thoc1, THO complex subunit 1 in Danio rerio

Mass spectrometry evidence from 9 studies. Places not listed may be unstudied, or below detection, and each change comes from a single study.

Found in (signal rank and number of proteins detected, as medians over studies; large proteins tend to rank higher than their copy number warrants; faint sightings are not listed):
retina | rank 460 of 1300 (1 study)
sperm | rank 1500 of 4700 (1 study)
PAC2 cells | rank 2100 of 6400 (1 study)
endothelial cells | rank 1300 of 2000 (1 study)
embryo | rank 2800 of 7700 (1 study)
larval trunk | rank 2500 of 5700 (1 study)
larva | rank 2600 of 6000 (1 study)
liver | rank 2600 of 5200 (1 study)
atrium | rank 3600 of 5300 (1 study)